## BV898_12463 – Putative Rho GDP-dissociation inhibitor 1, Hypsibius exemplaris

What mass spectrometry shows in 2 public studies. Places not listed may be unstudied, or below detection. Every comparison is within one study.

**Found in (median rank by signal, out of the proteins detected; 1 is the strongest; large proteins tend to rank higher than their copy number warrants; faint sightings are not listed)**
* whole organism [rank 270 of 2700 (1 study)]
* whole body [rank 910 of 2000 (1 study)]

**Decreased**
* whole adult Hypsibius exemplaris tardigrades; 500 Gy gamma irradiation with 18 h recovery vs untreated: 1.8x (n=3)